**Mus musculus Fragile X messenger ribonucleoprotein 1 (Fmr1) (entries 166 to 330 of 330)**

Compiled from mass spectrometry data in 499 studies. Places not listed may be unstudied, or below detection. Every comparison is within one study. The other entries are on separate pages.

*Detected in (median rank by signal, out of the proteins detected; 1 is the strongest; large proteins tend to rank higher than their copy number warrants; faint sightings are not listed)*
* mast cells  no. 2600 of 6600 (1 study)
* spleen  no. 2800 of 7500 (7 studies, 1600 to 4500)
* forearm bone  no. 2600 of 6400 (1 study)
* prefrontal cortex  no. 2400 of 5600 (4 studies, 1600 to 2800)
* colon  no. 2800 of 7500 (5 studies, 1900 to 4700)
* activated B cells  no. 2900 of 7800 (2 studies, 2500 to 3200)
* brown adipose tissue  no. 2600 of 6300 (2 studies, 1700 to 3400)
* pancreatic islets  no. 2800 of 7200 (4 studies, 1900 to 3700)
* spinal cord stem cell cultures  no. 2300 of 4900 (1 study)
* thymus  no. 2900 of 7800 (3 studies, 1400 to 3100)
* liver endothelial cells  no. 2100 of 4100 (1 study)
* brain  no. 2600 of 6000 (25 studies, middle half 2100 to 3000)
* cultured microglia  no. 2800 of 7000 (1 study)
* colon (Mus musculus with Citrobacter rodentium)  no. 2400 of 4700 (1 study)
* MIN6 cells  no. 2600 of 5600 (2 studies, 1300 to 4000)
* cortical thymic epithelial cells  no. 1900 of 2900 (1 study)
* natural killer cells  no. 2400 of 4600 (1 study)
* hippocampus  no. 2500 of 5200 (23 studies, middle half 2000 to 3300)
* macrophages  no. 2600 of 5500 (2 studies, 2100 to 3100)
* kidney  no. 2800 of 6200 (12 studies, middle half 2500 to 3700)
* T-cell blasts  no. 2300 of 4100 (1 study)
* pancreatic epithelial cells  no. 2600 of 5400 (1 study)
* NCU10K cells  no. 2100 of 3600 (1 study)
* heart  no. 2700 of 5900 (3 studies, 190 to 3100)
* skeletal muscle  no. 2200 of 3700 (3 studies, 1800 to 4400)
* cerebrospinal fluid  no. 1900 of 2800 (1 study)
* adipose tissue  no. 2900 of 6500 (1 study)
* small intestine  no. 2800 of 6000 (2 studies, 2100 to 3600)
* C2C12 myotubes  no. 2700 of 5400 (2 studies, 2100 to 3200)
* embryo  no. 2700 of 5400 (2 studies, 2100 to 3300)
* immortalized macrophages  no. 2600 of 4900 (1 study)
* blood basophils  no. 2300 of 3700 (1 study)
* cortical cultures  no. 2500 of 4200 (1 study)
* Hoxb8-derived neutrophils  no. 2400 of 3900 (1 study)
* heart left ventricle  no. 2400 of 4000 (2 studies, 1400 to 3400)
* podocytes  no. 3300 of 7400 (1 study)
* cortical cultures (Mus musculus with Human alphaherpesvirus 1)  no. 2500 of 4100 (1 study)
* glomeruli  no. 3800 of 9700 (1 study)
* intestinal crypts  no. 2500 of 4100 (1 study)
* microglia  no. 3100 of 6300 (7 studies, 2700 to 6000)
* thoracic aorta  no. 3500 of 7900 (1 study)
* mesangial cells  no. 2300 of 3500 (1 study)
* peritoneal exudate cells  no. 2700 of 4700 (1 study)
* splenic red pulp macrophages  no. 3200 of 6400 (1 study)
* pancreatic cancer organoids  no. 2900 of 5100 (1 study)
* liver  no. 3100 of 6000 (32 studies, middle half 2600 to 3800)
* striatum  no. 3000 of 5700 (7 studies, 2600 to 3900)
* peritoneal macrophages  no. 3300 of 6800 (1 study)
* hepatocytes  no. 3300 of 6600 (3 studies, 1300 to 4400)
* reprogrammed hepatocytes  no. 2500 of 3800 (1 study)
* stomach  no. 3600 of 7700 (3 studies, 2300 to 3600)
* glomerular endothelial cells  no. 2600 of 4000 (1 study)
* cecum  no. 2700 of 4200 (1 study)
* naive CD8+ T cells  no. 2900 of 4700 (2 studies, 2500 to 3200)
* distal colon  no. 3200 of 6000 (1 study)
* calvaria  no. 2800 of 4600 (1 study)
* sciatic nerve  no. 3500 of 6700 (4 studies, 1900 to 4200)
* late 1-cell embryo  no. 3100 of 5200 (2 studies, 2500 to 3700)
* astrocytes  no. 3600 of 6800 (2 studies, 3300 to 3800)
* proximal colon  no. 3300 of 5900 (1 study)
* cortico-hippocampal neurons  no. 2700 of 4000 (1 study)
* hepatoma cells  no. 4000 of 8600 (1 study)
* ileum  no. 3400 of 6100 (1 study)
* small intestine epithelium  no. 3100 of 4900 (1 study)
* blood myeloid cells  no. 3400 of 6000 (1 study)
* nucleus pulposus  no. 2900 of 4300 (1 study)
* kidney tubules  no. 3500 of 6100 (2 studies, 3300 to 3700)
* cortex  no. 2900 of 4200 (1 study)
* preosteoclasts  no. 3400 of 5600 (1 study)
* intestine  no. 4100 of 7600 (3 studies, 1300 to 4800)
* brain endothelial cells  no. 3900 of 6400 (2 studies, 3400 to 4400)
* diaphragm  no. 3900 of 6100 (1 study)
* pancreas  no. 4700 of 7400 (2 studies, 4600 to 4700)

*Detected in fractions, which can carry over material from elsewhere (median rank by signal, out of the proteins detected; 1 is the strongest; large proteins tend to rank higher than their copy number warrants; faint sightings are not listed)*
* leptotene/zygotene spermatocytes, chromatin  no. 130 of 1700 (1 study)
* brain endothelial cells, extracellular vesicles  no. 530 of 4900 (1 study)
* C2C12 cells, nucleus  no. 720 of 5800 (1 study)
* iKras PDAC cells, RNA-bound proteins (OOPS interface)  no. 450 of 2200 (1 study)
* pluripotent stem cells, chromatin  no. 730 of 5600 (1 study)
* neocortex, polysomes  no. 440 of 2000 (1 study)
* iKras PDAC cells, OOPS organic phase  no. 730 of 2600 (1 study)
* GT1-7 cells, mitochondria  no. 850 of 3400 (1 study)
* brain, pericentric heterochromatin  no. 830 of 2800 (1 study)
* embryonic stem cells, mitotic chromosomes  no. 880 of 3100 (1 study)
* GT1-7 cells, light organelle pellet  no. 960 of 3500 (1 study)
* pancreas, soluble fraction  no. 1100 of 4000 (1 study)
* hepatic stellate cells, membranes  no. 1100 of 3900 (1 study)
* stem cells, chromatin  no. 1300 of 4600 (1 study)
* embryonic stem cells, nucleus  no. 1500 of 5400 (2 studies, 1100 to 1800)
* bone marrow, cytoplasm  no. 1900 of 8000 (1 study)
* C2C12 cells, cytoplasm  no. 1800 of 6900 (1 study)
* brain microvessels, microvascular fragments  no. 2300 of 9100 (1 study)
* cerebral cortex, cytosol  no. 2200 of 8200 (1 study)

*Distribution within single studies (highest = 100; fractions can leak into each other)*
* thymus 100, spleen 21
* gonadal adipose tissue 100, subcutaneous white adipose tissue 91, brain 85, bone marrow 76, down to liver 31
* dorsal root ganglion 100, paw skin 59, dorsal spinal cord 30, sciatic nerve 24
* fractions of neural stem cells: cytosol 100, whole 61, nucleus 38

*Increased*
* activated vs naive — primary B cells from mouse lymph nodes — 1.6x (n=3)
* anti-IgM (40 h) vs naive — B cells purified from lymph nodes of adult C57BL/6 mice — 1.9x (n=3)
* anti-IgM + anti-CD40 (40 h) vs naive — B cells purified from lymph nodes of adult C57BL/6 mice — 1.8x (n=3)
* anti-IgM + anti-CD40 + IL-4 (40 h) vs naive — B cells purified from lymph nodes of adult C57BL/6 mice — 1.9x (n=3)
* anti-IgM + IL-4 (40 h) vs naive — B cells purified from lymph nodes of adult C57BL/6 mice — 1.9x (n=3)
* sorafenib vs DMSO — C2C12 mouse myotubes — 2.1x (n=3)
* CD3/CD28 stimulation for 48 h vs not stimulated, Foxk1 knockout — CD8+ T cells from wild-type mice — 2.5x (n=4)
* lysolecithin lesion at 7 dpi vs no injection — corpus callosum of mice — 1.8x (n=4)
* cardiac-specific Cox10 knockout vs wild type — heart of young mice — 1.7x (n=5)
* Pam3CSK4 priming then transfected lipid IVa vs untreated — immortalized bone-marrow-derived macrophages from mice — 2.1x (n=3)
* LPS (6 h) vs untreated — immortalized mouse macrophages (wild type) — 1.6x (n=3)
* DEN-induced tumor vs saline-treated liver — mitochondria isolated from liver of adult C3H/HeJ mice — 3.2x (n=8)
* DEN-induced tumor vs nontumor tissue of DEN-treated mice — mitochondria isolated from liver of adult C3H/HeJ mice — 2.6x (n=9)
* advanced NASH (fibrotic) vs normal — liver of mice — 1.5x (n=8)
* poly(I:C) (10 µg/ml, 24 h) vs untrained — macrophages differentiated in culture from mouse Hoxb8 progenitors with M-CSF — 1.5x (n=4)
* 4F mini-oocytes (day 21) vs in vivo fully grown oocytes — oocyte-like cells (mini-oocytes) induced in culture from mouse embryonic stem cells vs fully grown oocytes collected from ovaries of mice — 2.6x (n=3)
* 24 h activation with anti-CD3/CD28 vs resting, young mice — naive CD4+ T cells purified from spleens of mice — 1.6x (n=3)
* Ube2h conditional knockout vs wild type — sorted blood reticulocytes of mice — 1.4x (n=3)
* Ube2h conditional knockout (Vav1-Cre) vs wild type — sorted blood reticulocytes of mice — 1.7x (n=3)
* Maea conditional knockout (Vav1-Cre) vs wild type — sorted blood reticulocytes of mice — 1.8x (n=2)
* Pkp2 conditional knockout vs control — right ventricle of mice — 1.4x (n=5)
* high-fat diet in low responders vs control diet — visceral white adipose tissue of adult male C57BL/6 mice — 1.6x (n=6)

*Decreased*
* low-quality vs standard-quality feeder layer, medium at 16 h — conditioned medium of lethally irradiated mouse 3T3-J2 fibroblast feeder cells — 2.8x (n=3)
* trametinib plus nintedanib (3 days) vs untreated — secreted proteins in concentrated culture supernatant of mouse 9091 pancreatic cancer cells — 1.6x (n=3)
* leukemia with heterozygous mutant IL7R vs control pro/pre-B cells — sorted CD45-intermediate B220-intermediate IgM-negative pro- and pre-B cell precursors from bone marrow of mice — 1.5x (n=3)
* Fmr1 knockout vs wild type — cerebellum of mice — quantified only in wild type (n=4)
* C. rodentium-attached vs non-attached cells, CRM12 infection at 6 dpi — EpCAM+ colonic epithelial cells sorted from distal colon of C57BL/6 mice — 1.5x (n=3)
* epiblast-like stem cells (72 h) vs 2iL ground state — mouse E14Tg2a embryonic stem cells — 1.7x (n=3)
* 2iL to serum/LIF for 1 day vs 2iL — mouse E14Tg2a embryonic stem cells — 1.6x (n=3)
* 2iL to serum/LIF for 3 days vs 2iL — mouse E14Tg2a embryonic stem cells — 1.7x (n=3)
* 2iL to serum/LIF for 7 days vs 2iL — mouse E14Tg2a embryonic stem cells — 1.5x (n=3)
* XO vs XX wild type — female 1.8 XX mouse embryonic stem cells — 1.7x (n=6)
* RAPIDASH eluate vs sucrose cushion pellet — ribosome-associated proteins enriched by RAPIDASH from mouse E14 embryonic stem cells vs ribosome-containing sucrose cushion pellet from mouse E14 embryonic stem cells — 1.6x (n=3)
* 4 weeks high-fat diet then 4 weeks chow vs 8 weeks regular chow — epididymal visceral white adipose tissue of mice — 1.8x (n=5)
* medium from Atg7 knockout adipocytes vs medium from wild type adipocytes, both on high-fat diet — medium conditioned for 24 h by gonadal white adipose tissue adipocytes from high-fat-diet-fed mice — 1.6x (n=4)
* Fmr1 knockout vs wild type, both on casein-based diet — hippocampus of mice — quantified only in WT casein (n=3)
* HPRT1 DsiRNA lipid nanoparticles vs no lipid nanoparticles, LDLR knockout — liver of mice — 2.6x (n=3)
* postnatal day 15 vs day 10 — oocytes isolated from mouse ovaries — 1.8x (n=6)

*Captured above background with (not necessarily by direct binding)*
* SMNDC1 pull-down vs control pull-down — beta-TC3 mouse pancreatic beta cells — 16x (n=2)
* UV cross-linked vs non-cross-linked, wild type — RNA-bound peptides from brain cells of 12-week-old wild-type and R6/2 Huntington's disease model mice — quantified only in WT UV (n=5)
* UV cross-linked vs non-cross-linked, R6/2 model — RNA-bound peptides from brain cells of 12-week-old wild-type and R6/2 Huntington's disease model mice — quantified only in HD UV (n=5)
* anti-Menin pull-down vs control IgG pull-down — cerebral cortex of E18.5 mouse embryos — 8.3x (n=2)
* MECP2 BioID pull-down vs luciferase BioID control — BioID streptavidin pull-downs from cultured mouse cortical neurons — 2.7x (n=3)
* FUS pull-down vs control pull-down — affinity pull-downs from cultured mouse cells — 8.9x (n=4)
* AMPK-alpha pull-down vs normal IgG pull-down, after sham injury — immunoprecipitates from lysed sciatic dorsal root ganglia of adult mice — 2.6x (n=2)
* FLAG-Eif4a2 isoform 1 pull-down vs empty FLAG vector — anti-FLAG pull-downs from Eif4a2-knockout mouse embryonic stem cells — 140x (n=3)
* FLAG-Eif4a2 PTC pull-down vs empty FLAG vector — anti-FLAG pull-downs from Eif4a2-knockout mouse embryonic stem cells — 3.3x (n=3)
* EED pull-down vs control IgG — co-immunoprecipitations from wild-type mouse embryonic stem cells — quantified only in EED pull-down (n=3)
* ADNP-3xFLAG-V5 pull-down vs untagged parental control — tag pull-downs from mouse embryonic stem cells — quantified only in ADNP WT (n=3)
* UV-crosslinked vs non-crosslinked oligo-dT pull-down, normoxia — oligo-dT pull-downs of mRNA-bound proteins from mouse mIMCD-3 cells — 3.4x (n=4)
* UV-crosslinked vs non-crosslinked oligo-dT pull-down, hypoxia — oligo-dT pull-downs of mRNA-bound proteins from mouse mIMCD-3 cells — 4.1x (n=3)
* wild-type SFPQ pull-down vs empty vector — co-immunoprecipitations from mouse N2A cells expressing HA-tagged human SFPQ variants or empty vector — 4.4x (n=4)
* altSFPQ pull-down vs empty vector — co-immunoprecipitations from mouse N2A cells expressing HA-tagged human SFPQ variants or empty vector — 4.9x (n=4)
* NLS-truncated SFPQ pull-down vs empty vector — co-immunoprecipitations from mouse N2A cells expressing HA-tagged human SFPQ variants or empty vector — 4.1x (n=4)
* wild-type SFPQ pull-down vs empty vector, both under oxidative stress — co-immunoprecipitations from mouse N2A cells expressing HA-tagged human SFPQ variants or empty vector — 2.9x (n=4); this study has 2 more such comparisons

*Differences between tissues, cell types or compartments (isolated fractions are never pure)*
* dorsal spinal cord vs dorsal root ganglia — Mus musculus — 3.2x lower (n=6)
* liver vs brain — Mus musculus — 1.6x lower (n=2)
* liver vs brain — Mus musculus — 1.7x lower (n=2)
* lung vs liver, ZT10 — Mus musculus nuclear extract — 1.9x higher (n=3)
* nucleus vs whole cell input — mouse neural stem cells — 1.6x lower (n=4)
* nucleus vs cytosol — mouse neural stem cells — 2.7x lower (n=4)
* sorted mast cells vs total peritoneal exudate cells — Mus musculus — 2.6x lower (n=6)
* outer nuclear layer vs photoreceptor segments, in control mice — Mus musculus — 2.3x lower (n=6)
* thymus vs spleen — Mus musculus — 3.9x higher (n=3)

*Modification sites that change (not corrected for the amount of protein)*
* T462 phosphorylation (P35922): 4OHT induction of cRAF-ErT2 (2 h) vs non-induced, both with DMSO — Erk1-knockout, Erk2-null mouse embryonic stem cells expressing analogue-sensitive Erk2 Q103A and inducible cRAF-ErT2 — 1.5x lower (n=3)
* T462 phosphorylation (UID62713): 0.1 Gy X-rays vs unirradiated, 0.5 h after irradiation — mouse IB10 embryonic stem cells — 1.7x higher (n=6)
* T462 phosphorylation (P35922): full-length Fgfr2 overexpression vs GFP — mouse NMuMG mammary epithelial cells stably expressing the indicated construct — 1.7x higher (n=4)
* T462 phosphorylation (P35922): Fgfr2 lacking exon 18 overexpression vs GFP — mouse NMuMG mammary epithelial cells stably expressing the indicated construct — 3.1x higher (n=4)
* T462 phosphorylation (P35922): Fgfr2 lacking exon 18 vs full-length Fgfr2 — mouse NMuMG mammary epithelial cells stably expressing the indicated construct — 1.8x higher (n=4)